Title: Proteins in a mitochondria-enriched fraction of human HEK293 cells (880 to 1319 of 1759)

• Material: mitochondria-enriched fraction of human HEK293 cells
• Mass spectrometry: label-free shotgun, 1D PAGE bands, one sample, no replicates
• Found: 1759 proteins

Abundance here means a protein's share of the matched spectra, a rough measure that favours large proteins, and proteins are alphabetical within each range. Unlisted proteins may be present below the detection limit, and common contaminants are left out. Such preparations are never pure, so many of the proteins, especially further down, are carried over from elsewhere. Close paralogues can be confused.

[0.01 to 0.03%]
• AAAS – Aladin
• AADAT – Kynurenine/alpha-aminoadipate aminotransferase, mitochondrial
• AARS1 – Alanine--tRNA ligase, cytoplasmic
• ABHD11 – sn-1-specific diacylglycerol lipase ABHD11
• ACAD10 – Acyl-CoA dehydrogenase family member 10
• ACOT8 – Acyl-coenzyme A thioesterase 8
• ACOX3 – Peroxisomal acyl-coenzyme A oxidase 3
• ACP1 – Low molecular weight phosphotyrosine protein phosphatase
• ACSL1 – Long-chain-fatty-acid--CoA ligase 1
• ACSL4 – Long-chain-fatty-acid--CoA ligase 4
• ACSS3 – Acyl-CoA synthetase short-chain family member 3, mitochondrial
• ADCK1 – AarF domain-containing protein kinase 1
• ADGRL2 – Adhesion G protein-coupled receptor L2
• ADK – Adenosine kinase
• ADSL – Adenylosuccinate lyase
• AFG1L – AFG1-like ATPase
• AIMP1 – Aminoacyl tRNA synthase complex-interacting multifunctional protein 1
• AIMP2 – Aminoacyl tRNA synthase complex-interacting multifunctional protein 2
• AKR1A1 – Aldo-keto reductase family 1 member A1
• ALCAM – CD166 antigen
• ALKBH1 – Nucleic acid dioxygenase ALKBH1
• ALKBH7 – Alpha-ketoglutarate-dependent dioxygenase alkB homolog 7, mitochondrial
• AMACR – Alpha-methylacyl-CoA racemase
• ANK3 – Ankyrin-3
• ANKFY1 – Rabankyrin-5
• ANKRD17 – Ankyrin repeat domain-containing protein 17
• ANO10 – Anoctamin-10
• ANXA1 – Annexin A1
• ANXA11 – Annexin A11
• AP2A1 – AP-2 complex subunit alpha-1
• AP3D1 – AP-3 complex subunit delta-1
• APEX1 – DNA repair nuclease/redox regulator APEX1
• APMAP – Adipocyte plasma membrane-associated protein
• APOO – MICOS complex subunit MIC26
• APRT – Adenine phosphoribosyltransferase
• ARCN1 – Coatomer subunit delta
• ARHGAP1 – Rho GTPase-activating protein 1
• ARL3 – ADP-ribosylation factor-like protein 3
• ARL8A/ARL8B – ADP-ribosylation factor-like protein 8A
• ARPC1A – Actin-related protein 2/3 complex subunit 1A
• ASMTL – Probable bifunctional dTTP/UTP pyrophosphatase/methyltransferase protein
• ASPH – Aspartyl/asparaginyl beta-hydroxylase
• ATL2 – Atlastin-2
• ATL3 – Atlastin-3
• ATP11C – Phospholipid-transporting ATPase IG
• ATP1B1 – Sodium/potassium-transporting ATPase subunit beta-1
• ATP6V0D1 – V-type proton ATPase subunit d 1
• ATP6V1C1 – V-type proton ATPase subunit C 1
• ATP6V1H – V-type proton ATPase subunit H
• ATXN10 – Ataxin-10
• B3GAT3 – Galactosylgalactosylxylosylprotein 3-beta-glucuronosyltransferase 3
• B4GALT1 – Beta-1,4-galactosyltransferase 1
• BAIAP2L1 – BAR/IMD domain-containing adapter protein 2-like 1
• BPNT1 – 3'(2'),5'-bisphosphate nucleotidase 1
• BSDC1 – BSD domain-containing protein 1
• C2CD5 – C2 domain-containing protein 5
• CACNA2D2 – Voltage-dependent calcium channel subunit alpha-2/delta-2
• CACYBP – Calcyclin-binding protein
• CAPNS1 – Calpain small subunit 1
• CAPZA2 – F-actin-capping protein subunit alpha-2
• CARM1 – Histone-arginine methyltransferase CARM1
• CARS2 – Probable cysteine--tRNA ligase, mitochondrial
• CBS – Cystathionine beta-synthase
• CCNY – Cyclin-Y
• CD55 – Complement decay-accelerating factor
• CD99L2 – CD99 antigen-like protein 2
• CDC123 – Translation initiation factor eIF2 assembly protein
• CDC42EP1 – Cdc42 effector protein 1
• CELSR2 – Cadherin EGF LAG seven-pass G-type receptor 2
• CERS2 – Ceramide synthase 2
• CHP1 – Calcineurin B homologous protein 1
• CLNS1A – Methylosome subunit pICln
• CLPTM1L – Lipid scramblase CLPTM1L
• CMPK1 – UMP-CMP kinase
• CNDP2 – Cytosolic non-specific dipeptidase
• CNPY2 – Protein canopy homolog 2
• COASY – Bifunctional coenzyme A synthase
• COLGALT1 – Procollagen galactosyltransferase 1
• COMMD3 – COMM domain-containing protein 3
• COPS4 – COP9 signalosome complex subunit 4
• COQ3 – Ubiquinone biosynthesis O-methyltransferase, mitochondrial
• CORO1C – Coronin-1C
• COX15 – Heme A synthase COX15
• CPNE1 – Copine-1
• CRK – Adapter molecule crk
• CROT – Peroxisomal carnitine O-octanoyltransferase
• CRTAP – Cartilage-associated protein
• CSE1L – Exportin-2
• CTPS2 – CTP synthase 2
• CTTN – Src substrate cortactin
• CYB5R1 – NADH-cytochrome b5 reductase 1
• CYCS – Cytochrome c
• CYFIP1 – Cytoplasmic FMR1-interacting protein 1
• CYP27C1 – Cytochrome P450 27C1
• CYRIB – CYFIP-related Rac1 interactor B
• D2HGDH – D-2-hydroxyglutarate dehydrogenase, mitochondrial
• DARS1 – Aspartate--tRNA ligase, cytoplasmic
• DCAKD – Dephospho-CoA kinase domain-containing protein
• DDAH1 – N(G),N(G)-dimethylarginine dimethylaminohydrolase 1
• DDAH2 – Putative hydrolase DDAH2
• DDRGK1 – DDRGK domain-containing protein 1
• DDX6 – Probable ATP-dependent RNA helicase DDX6
• DGLUCY – D-glutamate cyclase, mitochondrial
• DHCR7 – 7-dehydrocholesterol reductase
• DHRS1 – Dehydrogenase/reductase SDR family member 1
• DHRS7B – Dehydrogenase/reductase SDR family member 7B
• DHX9 – ATP-dependent RNA helicase A
• DIABLO – Diablo IAP-binding mitochondrial protein
• DIAPH1 – Protein diaphanous homolog 1
• DIS3 – Exosome complex exonuclease RRP44
• DLG3 – Disks large homolog 3
• DNAJA2 – DnaJ homolog subfamily A member 2
• DNLZ – DNL-type zinc finger protein
• DPH5 – Diphthine methyl ester synthase
• DRG1 – Developmentally-regulated GTP-binding protein 1
• DTNB – Dystrobrevin beta
• DUSP9 – Dual specificity protein phosphatase 9
• DYNC1LI1 – Cytoplasmic dynein 1 light intermediate chain 1
• EEF1B2 – Elongation factor 1-beta
• EFTUD2 – 116 kDa U5 small nuclear ribonucleoprotein component
• EHD1 – EH domain-containing protein 1
• EIF2AK2 – Interferon-induced, double-stranded RNA-activated protein kinase
• EIF2D – Eukaryotic translation initiation factor 2D
• EIF3M – Eukaryotic translation initiation factor 3 subunit M
• EIF4G1 – Eukaryotic translation initiation factor 4 gamma 1
• EIF5 – Eukaryotic translation initiation factor 5
• EIF6 – Eukaryotic translation initiation factor 6
• EPB41 – Protein 4.1
• EPPK1 – Epiplakin
• ESD – S-formylglutathione hydrolase
• ETHE1 – Persulfide dioxygenase ETHE1, mitochondrial
• EXOC7 – Exocyst complex component 7
• EXOG – Nuclease EXOG, mitochondrial
• F11R – Junctional adhesion molecule A
• FARS2 – Phenylalanine--tRNA ligase, mitochondrial
• FHOD1 – FH1/FH2 domain-containing protein 1
• FLVCR1 – Choline/ethanolamine transporter FLVCR1
• FTSJ1 – tRNA (cytidine(32)/guanosine(34)-2'-O)-methyltransferase
• FYN – Tyrosine-protein kinase Fyn
• GAPVD1 – GTPase-activating protein and VPS9 domain-containing protein 1
• GBA1 – Lysosomal acid glucosylceramidase
• GCSH – Glycine cleavage system H protein, mitochondrial
• GET3 – ATPase GET3
• GLRX3 – Glutaredoxin-3
• GLRX5 – Glutaredoxin-related protein 5, mitochondrial
• GLUD2 – Glutamate dehydrogenase 2, mitochondrial
• GMFB – Glia maturation factor beta
• GNAQ – Guanine nucleotide-binding protein G(q) subunit alpha
• GNAZ – Guanine nucleotide-binding protein G(z) subunit alpha
• GNB4 – Guanine nucleotide-binding protein subunit beta-4
• GRK6 – G protein-coupled receptor kinase 6
• GSTK1 – Glutathione S-transferase kappa 1
• GSTZ1 – Maleylacetoacetate isomerase
• GTF2I – General transcription factor II-I
• GTPBP8 – GTP-binding protein 8
• HARS1 – Histidine--tRNA ligase, cytoplasmic
• HEATR1 – HEAT repeat-containing protein 1
• HEBP1 – Heme-binding protein 1
• HEXA – Beta-hexosaminidase subunit alpha
• HEXB – Beta-hexosaminidase subunit beta
• HIGD1A – HIG1 domain family member 1A, mitochondrial
• HIP1 – Huntingtin-interacting protein 1
• HMOX1 – Heme oxygenase 1
• HNRNPA0 – Heterogeneous nuclear ribonucleoprotein A0
• HNRNPA3 – Heterogeneous nuclear ribonucleoprotein A3
• HNRNPC – Heterogeneous nuclear ribonucleoproteins C1/C2
• HNRNPM – Heterogeneous nuclear ribonucleoprotein M
• HSPA12A – Heat shock 70 kDa protein 12A
• HSPA14 – Heat shock 70 kDa protein 14
• HSPA4 – Heat shock 70 kDa protein 4
• HSPB1 – Heat shock protein beta-1
• HSPBP1 – Hsp70-binding protein 1
• HTT – Huntingtin
• IGF2BP3 – Insulin-like growth factor 2 mRNA-binding protein 3
• INF2 – Inverted formin-2
• IRGQ – Immunity-related GTPase family Q protein
• ITGA5 – Integrin alpha-5
• ITGA6 – Integrin alpha-6
• ITPA – Inosine triphosphate pyrophosphatase
• JAK1 – Tyrosine-protein kinase JAK1
• JAM3 – Junctional adhesion molecule C
• KDELR1 – ER lumen protein-retaining receptor 1
• KIAA2013 – Uncharacterized protein KIAA2013
• KPNA1 – Importin subunit alpha-5
• KPNA3 – Importin subunit alpha-4
• LACTB2 – Endoribonuclease LACTB2
• LAMB1 – Laminin subunit beta-1
• LIAS – Lipoyl synthase, mitochondrial
• LIPA – Lysosomal acid lipase/cholesteryl ester hydrolase
• LMAN2 – Vesicular integral-membrane protein VIP36
• LPCAT1 – Lysophosphatidylcholine acyltransferase 1
• LRRC47 – Leucine-rich repeat-containing protein 47
• LSR – Lipolysis-stimulated lipoprotein receptor
• LYN – Tyrosine-protein kinase Lyn
• LYPLA1 – Acyl-protein thioesterase 1
• MALSU1 – Mitochondrial assembly of ribosomal large subunit protein 1
• MAN2B1 – Lysosomal alpha-mannosidase
• MAP4 – Microtubule-associated protein 4
• MATR3 – Matrin-3
• MFN2 – Mitofusin-2
• MICOS13 – MICOS complex subunit MIC13
• MIGA2 – Mitoguardin 2
• MLYCD – Malonyl-CoA decarboxylase, mitochondrial
• MMUT – Methylmalonyl-CoA mutase, mitochondrial
• MPDU1 – Mannose-P-dolichol utilization defect 1 protein
• MPV17 – Mitochondrial inner membrane protein Mpv17
• MRI1 – Methylthioribose-1-phosphate isomerase
• MRPL47 – Large ribosomal subunit protein uL29m
• MRPS10 – Small ribosomal subunit protein uS10m
• MRPS18B – Small ribosomal subunit protein mS40
• MRPS7 – Small ribosomal subunit protein uS7m
• MT-ND2 – NADH-ubiquinone oxidoreductase chain 2
• MT-ND4 – NADH-ubiquinone oxidoreductase chain 4
• MTERF2 – Transcription termination factor 2, mitochondrial
• MTFR1L – Mitochondrial fission regulator 1-like
• MTR – Methionine synthase
• MTRF1L – Peptide chain release factor 1-like, mitochondrial
• MTX3 – Metaxin-3
• MUL1 – Mitochondrial ubiquitin ligase activator of NFKB 1
• NACA – Nascent polypeptide-associated complex subunit alpha, muscle-specific form
• NAMPT – Nicotinamide phosphoribosyltransferase
• NCAPD2 – Condensin complex subunit 1
• NCAPG – Condensin complex subunit 3
• NCDN – Neurochondrin
• NCLN – BOS complex subunit NCLN
• NDUFA11 – NADH dehydrogenase [ubiquinone] 1 alpha subcomplex subunit 11
• NDUFAF6 – NADH dehydrogenase (ubiquinone) complex I, assembly factor 6
• NDUFB5 – NADH dehydrogenase [ubiquinone] 1 beta subcomplex subunit 5, mitochondrial
• NDUFS6 – NADH dehydrogenase [ubiquinone] iron-sulfur protein 6, mitochondrial
• NECAP1 – Adaptin ear-binding coat-associated protein 1
• NECTIN2 – Nectin-2
• NHERF1 – Na(+)/H(+) exchange regulatory cofactor NHE-RF1
• NHERF2 – Na(+)/H(+) exchange regulatory cofactor NHE-RF2
• NIF3L1 – NIF3-like protein 1
• NIPSNAP2 – Protein NipSnap homolog 2
• NIT2 – Omega-amidase NIT2
• NLRX1 – NLR family member X1
• NME2 – Nucleoside diphosphate kinase B
• NOCT – Nocturnin
• NPLOC4 – Nuclear protein localization protein 4 homolog
• NSFL1C – NSFL1 cofactor p47
• NSUN2 – RNA cytosine C(5)-methyltransferase NSUN2
• NT5C – 5'(3')-deoxyribonucleotidase, cytosolic type
• NTPCR – Cancer-related nucleoside-triphosphatase
• NUDT12 – NAD-capped RNA hydrolase NUDT12
• NUDT5 – ADP-sugar pyrophosphatase
• NUDT6 – Nucleoside diphosphate-linked moiety X motif 6
• NUDT8 – Mitochondrial coenzyme A diphosphatase NUDT8
• NUP133 – Nuclear pore complex protein Nup133
• NUP214 – Nuclear pore complex protein Nup214
• OSGEPL1 – tRNA N6-adenosine threonylcarbamoyltransferase, mitochondrial
• OTUD6B – Deubiquitinase OTUD6B
• OXNAD1 – Oxidoreductase NAD-binding domain-containing protein 1
• PABPC4 – Polyadenylate-binding protein 4
• PACSIN2 – Protein kinase C and casein kinase substrate in neurons protein 2
• PARL – Presenilin-associated rhomboid-like protein, mitochondrial
• PCNA – Proliferating cell nuclear antigen
• PDXK – Pyridoxal kinase
• PEX14 – Peroxisomal membrane protein PEX14
• PGM1 – Phosphoglucomutase-1
• PGM2 – Phosphopentomutase
• PGRMC2 – Membrane-associated progesterone receptor component 2
• PGS1 – CDP-diacylglycerol--glycerol-3-phosphate 3-phosphatidyltransferase, mitochondrial
• PI4K2A – Phosphatidylinositol 4-kinase type 2-alpha
• PIGS – GPI-anchor transamidase component PIGS
• PIGT – GPI-anchor transamidase component PIGT
• PIP4K2C – Phosphatidylinositol 5-phosphate 4-kinase type-2 gamma
• PLCB3 – 1-phosphatidylinositol 4,5-bisphosphate phosphodiesterase beta-3
• PLIN3 – Perilipin-3
• POFUT1 – GDP-fucose protein O-fucosyltransferase 1
• POGLUT3 – Protein O-glucosyltransferase 3
• POLG2 – DNA polymerase subunit gamma-2
• PPP1R7 – Protein phosphatase 1 regulatory subunit 7
• PPP2R1B – Serine/threonine-protein phosphatase 2A 65 kDa regulatory subunit A beta isoform
• PPP5C – Serine/threonine-protein phosphatase 5
• PPT1 – Palmitoyl-protein thioesterase 1
• PPTC7 – Protein phosphatase PTC7 homolog
• PRCP – Lysosomal Pro-X carboxypeptidase
• PRKAA1 – 5'-AMP-activated protein kinase catalytic subunit alpha-1
• PRKAG1 – 5'-AMP-activated protein kinase subunit gamma-1
• PRKCI – Protein kinase C iota type
• PRMT1 – Protein arginine N-methyltransferase 1
• PRMT5 – Protein arginine N-methyltransferase 5
• PROCR – Endothelial protein C receptor
• PRPSAP1 – Phosphoribosyl pyrophosphate synthase-associated protein 1
• PRPSAP2 – Phosphoribosyl pyrophosphate synthase-associated protein 2
• PSMA2 – Proteasome subunit alpha type-2
• PSMA4 – Proteasome subunit alpha type-4
• PSMA6 – Proteasome subunit alpha type-6
• PSMA7 – Proteasome subunit alpha type-7
• PSMB1 – Proteasome subunit beta type-1
• PSMB2 – Proteasome subunit beta type-2
• PSMB3 – Proteasome subunit beta type-3
• PSMC2 – 26S proteasome regulatory subunit 7
• PSMC3 – 26S proteasome regulatory subunit 6A
• PSMC4 – 26S proteasome regulatory subunit 6B
• PSMC5 – 26S proteasome regulatory subunit 8
• PSMD11 – 26S proteasome non-ATPase regulatory subunit 11
• PSMD13 – 26S proteasome non-ATPase regulatory subunit 13
• PSMD6 – 26S proteasome non-ATPase regulatory subunit 6
• PSMD7 – 26S proteasome non-ATPase regulatory subunit 7
• PSME1 – Proteasome activator complex subunit 1
• PSME2 – Proteasome activator complex subunit 2
• PSME3 – Proteasome activator complex subunit 3
• PSPC1 – Paraspeckle component 1
• PTPMT1 – Phosphatidylglycerophosphatase and protein-tyrosine phosphatase 1
• RAB13 – Ras-related protein Rab-13
• RAB21 – Ras-related protein Rab-21
• RAB24 – Ras-related protein Rab-24
• RAB2A – Ras-related protein Rab-2A
• RAB34 – Ras-related protein Rab-34
• RAB5A – Ras-related protein Rab-5A
• RAB5B – Ras-related protein Rab-5B
• RAB8A – Ras-related protein Rab-8A
• RAB9A – Ras-related protein Rab-9A
• RABL3 – Rab-like protein 3
• RACK1 – Small ribosomal subunit protein RACK1
• RAD23B – UV excision repair protein RAD23 homolog B
• RANBP1 – Ran-specific GTPase-activating protein
• RANBP6 – Ran-binding protein 6
• RANGAP1 – Ran GTPase-activating protein 1
• RAP1GDS1 – Rap1 GTPase-GDP dissociation stimulator 1
• RBBP7 – Histone-binding protein RBBP7
• RCN1 – Reticulocalbin-1
• RDH14 – Retinol dehydrogenase 14
• RFK – Riboflavin kinase
• RIC8A – Chaperone Ric-8A
• RMDN2 – Regulator of microtubule dynamics protein 2
• RNH1 – Ribonuclease inhibitor
• ROBO1 – Roundabout homolog 1
• RP2 – Protein XRP2
• RPA1 – Replication protein A 70 kDa DNA-binding subunit
• RPA2 – Replication protein A 32 kDa subunit
• RPIA – Ribose-5-phosphate isomerase
• RPL23 – Large ribosomal subunit protein uL14
• RPL3 – Large ribosomal subunit protein uL3
• RPL5 – Large ribosomal subunit protein uL18
• RPS13 – Small ribosomal subunit protein uS15
• RPS24 – Small ribosomal subunit protein eS24
• RPS3 – Small ribosomal subunit protein uS3
• RPUSD4 – Pseudouridylate synthase RPUSD4, mitochondrial
• RRBP1 – Ribosome-binding protein 1
• RSU1 – Ras suppressor protein 1
• RTN4IP1 – NAD(P)H oxidoreductase RTN4IP1, mitochondrial
• SACM1L – Phosphatidylinositol-3-phosphatase SAC1
• SAR1A – Small COPII coat GTPase SAR1A
• SCAMP1 – Secretory carrier-associated membrane protein 1
• SCD – Stearoyl-CoA desaturase
• SCP2 – Sterol carrier protein 2
• SDHAF2 – Succinate dehydrogenase assembly factor 2, mitochondrial
• SEC61A1 – Protein transport protein Sec61 subunit alpha isoform 1
• SEPTIN8 – Septin-8
• SEPTIN9 – Septin-9
• SET – Protein SET
• SKIC8 – Superkiller complex protein 8
• SLC12A2 – Solute carrier family 12 member 2
• SLC16A1 – Monocarboxylate transporter 1
• SLC25A14 – Brain mitochondrial carrier protein 1
• SLC25A17 – Peroxisomal membrane protein PMP34
• SLC25A26 – Mitochondrial S-adenosylmethionine carrier protein
• SLC25A4 – ADP/ATP translocase 1
• SLC29A1 – Equilibrative nucleoside transporter 1
• SLC30A9 – Proton-coupled zinc antiporter SLC30A9, mitochondrial
• SLC35A4 – SLC35A4 upstream open reading frame protein
• SLC35F2 – Solute carrier family 35 member F2
• SLC44A1 – Choline transporter-like protein 1
• SLC4A2 – Anion exchange protein 2
• SLIT2 – Slit homolog 2 protein
• SLK – STE20-like serine/threonine-protein kinase
• SMS – Spermine synthase
• SNAP23 – Synaptosomal-associated protein 23
• SNTA1 – Alpha-1-syntrophin
• SNTB2 – Beta-2-syntrophin
• SNX2 – Sorting nexin-2
• SNX5 – Sorting nexin-5
• SPCS3 – Signal peptidase complex subunit 3
• SPR – Sepiapterin reductase
• SPTBN2 – Spectrin beta chain, non-erythrocytic 2
• SPTLC1 – Serine palmitoyltransferase 1
• SRP68 – Signal recognition particle subunit SRP68
• SRP72 – Signal recognition particle subunit SRP72
• STARD7 – StAR-related lipid transfer protein 7, mitochondrial
• STUB1 – E3 ubiquitin-protein ligase CHIP
• STX12 – Syntaxin-12
• STX4 – Syntaxin-4
• STXBP1 – Syntaxin-binding protein 1
• SUGT1 – Protein SGT1 homolog
• SURF1 – Surfeit locus protein 1
• SYAP1 – Synapse-associated protein 1
• TAFAZZIN – Tafazzin
• TATDN3 – Deoxyribonuclease TATDN3
• TBC1D10A – TBC1 domain family member 10A
• TBCD – Tubulin-specific chaperone D
• TBL2 – Transducin beta-like protein 2
• THEM4 – Acyl-coenzyme A thioesterase THEM4
• TICAM2/TMED7 – TIR domain-containing adapter molecule 2
• TIMM22 – Mitochondrial import inner membrane translocase subunit Tim22
• TIMM29 – Mitochondrial import inner membrane translocase subunit Tim29
• TJP1 – Tight junction protein 1
• TM9SF4 – Transmembrane 9 superfamily member 4
• TMEM11 – Transmembrane protein 11, mitochondrial
• TMEM143 – Transmembrane protein 143
• TMEM161A – Transmembrane protein 161A
• TMEM177 – Transmembrane protein 177
• TMEM33 – Transmembrane protein 33
• TMOD3 – Tropomodulin-3
• TMX1 – Thioredoxin-related transmembrane protein 1
• TMX4 – Thioredoxin-related transmembrane protein 4
• TOR1AIP2 – Torsin-1A-interacting protein 2
• TOR1B – Torsin-1B
• TPP1 – Tripeptidyl-peptidase 1
• TRIP13 – Pachytene checkpoint protein 2 homolog
• TRIT1 – tRNA dimethylallyltransferase
• TRMT5 – tRNA (guanine(37)-N(1))-methyltransferase
• TRMT61B – tRNA (adenine(58)-N(1))-methyltransferase, mitochondrial
• TRNT1 – CCA tRNA nucleotidyltransferase 1, mitochondrial
• TRUB1 – Pseudouridylate synthase TRUB1
• TRUB2 – Pseudouridylate synthase TRUB2, mitochondrial
• TSN – Translin
• TUBB4A – Tubulin beta-4A chain
• TXNRD1 – Thioredoxin reductase 1, cytoplasmic
• TYMS – Thymidylate synthase
• TYSND1 – Peroxisomal leader peptide-processing protease
• UBE2N – Ubiquitin-conjugating enzyme E2 N
• UBQLN2 – Ubiquilin-2
• UBR4 – E3 ubiquitin-protein ligase UBR4
• UBXN4 – UBX domain-containing protein 4
• UCHL3 – Ubiquitin carboxyl-terminal hydrolase isozyme L3
• UFSP2 – Ufm1-specific protease 2
• USP14 – Ubiquitin carboxyl-terminal hydrolase 14
• USP24 – Ubiquitin carboxyl-terminal hydrolase 24
• USP33 – Ubiquitin carboxyl-terminal hydrolase 33
• VANGL1 – Vang-like protein 1
• VARS2 – Valine--tRNA ligase, mitochondrial
• WDR77 – Methylosome protein WDR77
• XPNPEP1 – Xaa-Pro aminopeptidase 1
• YBX3 – Y-box-binding protein 3
• YRDC – Threonylcarbamoyl-AMP synthase
• ZNG1B/ZNG1A – Zinc-regulated GTPase metalloprotein activator 1B
• ZYG11B – Protein zyg-11 homolog B